**MERTK Tyrosine-protein kinase Mer, Homo sapiens**

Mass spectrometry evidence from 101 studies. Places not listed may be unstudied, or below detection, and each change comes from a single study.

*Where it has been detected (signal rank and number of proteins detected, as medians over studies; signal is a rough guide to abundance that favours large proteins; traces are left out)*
* induced hepatocytes [no. 1300 of 5900 (1 study)]
* cerebrospinal fluid [no. 810 of 1500 (4 studies, 490 to 1000)]
* amniotic fluid [no. 900 of 1800 (1 study)]
* VL-17A cells [no. 1800 of 6100 (1 study)]
* IMR-32 cells [no. 1400 of 3200 (1 study)]
* monocyte-derived macrophages [no. 2400 of 6300 (2 studies, 2000 to 2800)]
* bronchoalveolar lavage fluid [no. 1400 of 2000 (1 study)]
* UPMM3 cells [no. 1900 of 3200 (1 study)]
* iPSC-derived macrophages [no. 2900 of 7200 (2 studies, 2600 to 3300)]
* Ewing sarcoma cells [no. 3000 of 7300 (1 study)]
* HepG2 cells [no. 3500 of 7700 (9 studies, middle half 3300 to 4800)]
* iPSC-derived microglia [no. 3400 of 6700 (2 studies, 2500 to 4300)]
* prefrontal cortex [no. 3900 of 8500 (1 study)]
* iPSC-derived cardiomyocytes [no. 4000 of 8600 (2 studies, 1200 to 6800)]
* 293T cells (Homo sapiens with Severe acute respiratory syndrome coronavirus 2) [no. 3800 of 7600 (1 study)]
* 293T cells [no. 3800 of 7600 (1 study)]
* microglia [no. 3800 of 7200 (1 study)]
* U2OS cells [no. 4200 of 8700 (1 study)]
* Huh7 cells (Homo sapiens with Severe acute respiratory syndrome coronavirus 2) [no. 3900 of 7600 (1 study)]
* temporal cortex [no. 3200 of 4800 (2 studies, 2800 to 3600)]
* PSN1 cells [no. 4400 of 8900 (1 study)]
* pleura [no. 3600 of 5500 (1 study)]
* HAP1 cells [no. 3900 of 6300 (1 study)]
* MEL202 R625G-DEG cells [no. 4500 of 7900 (1 study)]
* lentoid bodies [no. 4800 of 8700 (1 study)]
* HEK293T cells [no. 4800 of 8500 (3 studies, 3700 to 7000)]
* fibroblasts [no. 4300 of 6800 (1 study)]
* THP-1 macrophages [no. 4200 of 6300 (2 studies, 3600 to 4700)]
* D283 Med cells [no. 5100 of 9600 (1 study)]
* fibroblasts (Homo sapiens with Human betaherpesvirus 5) [no. 4400 of 6900 (1 study)]
* trophectoderm-like cells [no. 4900 of 8600 (1 study)]
* HEK293 cells [no. 5000 of 8500 (6 studies, 4100 to 6500)]
* Caco-2 cells (Homo sapiens with Severe acute respiratory syndrome coronavirus 2) [no. 4900 of 7400 (1 study)]
* white matter [no. 4800 of 6900 (1 study)]
* Caco-2 cells [no. 5000 of 7400 (1 study)]
* endothelial colony forming cells [no. 5300 of 8300 (1 study)]
* SU.86.86 cells [no. 5300 of 7900 (1 study)]
* Calu-3 cells [no. 5100 of 7400 (1 study)]
* Calu-3 cells (Homo sapiens with Severe acute respiratory syndrome coronavirus 2) [no. 5100 of 7400 (1 study)]
* HaCaT cells [no. 5500 of 8400 (1 study)]
* Huh7 cells [no. 6000 of 9800 (3 studies, 4000 to 6400)]
* blood outgrowth endothelial cells [no. 5600 of 8300 (1 study)]
* ovarian tumor [no. 5800 of 8900 (1 study)]
* embryoid bodies [no. 5900 of 8900 (1 study)]

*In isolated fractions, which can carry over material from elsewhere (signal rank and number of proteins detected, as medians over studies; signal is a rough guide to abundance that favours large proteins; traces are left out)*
* PANC-1 cells, cell surface [no. 150 of 1400 (1 study)]
* plasma cells, cell surface [no. 260 of 3500 (1 study)]
* T128 cells, cell surface [no. 370 of 2800 (1 study)]
* blood plasma, perchloric acid-soluble fraction [no. 180 of 660 (1 study)]
* blood plasma, depleted of abundant proteins [no. 300 of 1600 (5 studies, 100 to 540)]
* angular gyrus, sarkosyl-insoluble fraction [no. 2100 of 7500 (1 study)]

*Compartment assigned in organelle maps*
* plasma membrane [HCC827 cells, HEK293 cells]

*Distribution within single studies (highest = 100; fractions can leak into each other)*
* prostate cancer cell lines 100, biliary tract cancer cell lines 92, soft tissue cancer cell lines 90, thyroid cancer cells 80, down to haematopoietic and lymphoid cancer cell lines 39
* CAL-51 cells 100, HCC1143 cells 29, MDA-MB-157 cells 25, MCF7 cells 23, down to T47D cells 15
* REH cells cell surface 100, RS4;11 cells cell surface 42
* Kasumi-2 cells 100, COG-LL-319h cells 73, MHH-CALL-3 cells 65, COG-LL-402h cells 59, down to P12-ICHIKAWA cells 4
* fractions of neural stem cells: nucleus 100, whole 30, cytosol 17
* fractions of HEK293T cells: SEC61b-positive ER membrane vesicles 100, microsomes 68, whole 42

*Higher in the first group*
* FBL knockdown vs scrambled control, 96 h — cultured human cells — 1.4× (n=3)
* STM METTL3 inhibitor vs DMSO — cultured human cells — 1.7× (n=4)
* embryoid body differentiation vs undifferentiated stem cells — embryoid bodies differentiated from human HS980 embryonic stem cells vs human HS980 embryonic stem cells — 1.5× (n=3)
* ATPAF1, ATPAF2 and FMC1 triple knockout vs wild type — mitoplasts from human HEK293 cells — 1.6× (n=2)
* MLN4924 (2 µM, 24 h) vs DMSO — human HEK293T cells — 1.9× (n=3)
* TSPAN2 overexpression vs CD63 overexpression — extracellular vesicles from human HEK-293T cells — 2.1× (n=3)
* induced hepatocytes vs iPSCs, both control — induced hepatocytes differentiated from human iPSCs in culture vs human induced pluripotent stem cells — 1.8× (n=5)
* day 4 of differentiation vs day 0 iPSCs — human Ff-I01 iPSCs differentiated into hepatocyte-like cells in 2D culture — 5.1× (n=2)
* day 7 of differentiation vs day 0 iPSCs — human Ff-I01 iPSCs differentiated into hepatocyte-like cells in 2D culture — 3.2× (n=3)
* day 9 of differentiation vs day 0 iPSCs — human Ff-I01 iPSCs differentiated into hepatocyte-like cells in 2D culture — 2.8× (n=3)
* day 11 of differentiation vs day 0 iPSCs — human Ff-I01 iPSCs differentiated into hepatocyte-like cells in 2D culture — 5.5× (n=3); this study has 3 more such comparisons
* 10 nM R1881 vs ethanol vehicle — human LNCaP cells grown in charcoal-stripped serum medium — 6.7× (n=3)
* WEHI-092 (10 µM, 24 h) vs DMSO — human MDA-MB-231 breast cancer cells — 1.5× (n=5)
* WEHI-092 (24 h) vs DMSO — human MDA-MB-231 breast cancer cells — 1.5× (n=5)
* IFN-γ (48 h) vs no IFN-γ, both with negative control siRNA — human NCI-H1944 lung adenocarcinoma cells — 1.6× (n=3)
* compound T (48 h) vs DMSO — human PC3 cells — 2× (n=3)
* PMA-differentiated M0 macrophages vs undifferentiated THP-1 monocytes — PMA-differentiated human THP-1 macrophages vs human THP-1 cells — quantified only in M0 (n=3)

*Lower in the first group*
* activated platelet-rich plasma vs platelet-poor plasma — blood plasma fractions of elderly patients after depletion of abundant proteins — 2.9× (n=32)
* COX6B1 knockout vs wild type — human HEK293 cells — 1.5× (n=3)
* ATP5F1B knockout vs wild type — human HEK293 cells — 1.7× (n=3)
* hypoxia (1% O2, 1 week) vs normoxia (21% O2) — human HEK293 wild-type cells — quantified only in Normoxia (n=3)
* MG132 vs DMSO in cysteine-free medium — human HEK293T cells — 2.3× (n=4)
* MLN4924 vs DMSO in cysteine-free medium — human HEK293T cells — 2× (n=4)
* LYSET knockout vs wild type — lysosomes purified from human HEK293T cells — 3× (n=3)
* HNF4A DNA-binding domain deletion vs wild type, at day 9 — hepatic progenitor cells (day 9 of differentiation) derived from human embryonic stem cells — 2.1× (n=4)
* HNF4A DNA-binding domain deletion vs wild type, at day 16 — immature hepatocytes (day 16 of differentiation) derived from human embryonic stem cells — quantified only in Day 16 WT (n=4)
* day 10 vs day 0 of neuronal differentiation — H9 human embryonic stem cells differentiating into induced neurons by NGN2 induction — 1.6× (n=2)
* day 12 vs day 0 of neuronal differentiation — H9 human embryonic stem cells differentiating into induced neurons by NGN2 induction — 1.8× (n=2)
* day 60 vs day 5 of maturation, cTnC D65A mutant — human iPSC-derived cardiomyocytes — 3× (n=3)
* LPS (6 h) vs unstimulated — human iPSC-derived macrophages (KOLF2 line) differentiated in culture — 2.4× (n=3)
* CL1-5 cell line vs CL1-0 cell line — membrane proteins from human lung adenocarcinoma cell lines — 2.8× (n=3)
* TGF-β1 vs untreated — human LX-2 hepatic stellate cell line lysates — 3.2× (n=6)
* palbociclib (7 days) vs DMSO — serum-free culture medium of human MDA-MB-231 breast cancer cells — 1.5× (n=3)
* 5 uM brequinar (7 days) vs DMSO — human PaTu-8902 pancreatic cancer cells — 1.4× (n=3)
* hypoxia vs normoxia, both at pH 6.4 — human SW1222 colorectal cancer cells — 1.9× (n=3)
* acidic pH 6.4 vs pH 7.4, both in hypoxia — human SW1222 colorectal cancer cells — 1.6× (n=3)
* heat-inactivated MVA (12 h) vs mock-infected (12 h) — PMA-differentiated human THP-1 macrophages — 1.9× (n=2)

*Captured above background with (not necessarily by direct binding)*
* biotinylated glycoproteins vs non-biotinylated background, parental cells — cell surface of human 293T cells — 150× (n=4)
* biotinylated glycoproteins vs non-biotinylated background, TECPR2 mutant cells — cell surface of human 293T cells — 75× (n=4)
* XO44 probe pull-down vs no-probe control — XO44 probe pull-downs from human HEK293T cells — quantified only in Probe only (n=2)
* XO44 probe vs no probe — XO44 kinase-probe pull-downs from human HEK293T cells — quantified only in probe only (n=2)
* 1 µM XO44 probe vs no probe (DMSO only) — XO44 probe pull-downs from human MV4-11 cells — quantified only in Probe only (n=2)

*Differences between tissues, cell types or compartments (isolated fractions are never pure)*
* extracellular vesicles vs neat plasma — Homo sapiens blood plasma — 7.3× higher (n=2, technical repeats)
* nucleus vs whole cell input — human neural stem cells — 2.9× higher (n=4)
* nucleus vs cytosol — human neural stem cells — 4.5× higher (n=4)
* RS4;11 B-ALL cells vs EBV B lymphoblastoid cells — Homo sapiens cell surface — quantified only in RS4;11 (n=3)

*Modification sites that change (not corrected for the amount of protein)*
* S543 phosphorylation (Q12866): vvDD-IL2 vaccinia virus infection vs mock — human PANC-1 pancreatic carcinoma cells — 1.6× lower (n=4)